Probable bifunctional methylthioribulose-1-phosphate dehydratase/enolase-phosphatase E1 (LOC100282341), Zea mays

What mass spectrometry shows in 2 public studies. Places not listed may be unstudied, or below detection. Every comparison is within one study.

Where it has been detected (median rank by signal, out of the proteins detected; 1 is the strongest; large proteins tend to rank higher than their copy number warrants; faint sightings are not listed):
- root	no. 320 of 1000 (2 studies, 210 to 440)
- leaf	no. 960 of 1500 (1 study)

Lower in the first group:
- low nitrogen (10% N) vs high nitrogen (100% N) [roots of popcorn inbred line P2 (high nitrogen use efficiency) at V6 stage]: 3.9-fold (n=3)
- low nitrogen (10% N) vs high nitrogen (100% N) [roots of popcorn inbred line L80 (low nitrogen use efficiency) at V6 stage]: 2.4-fold (n=3)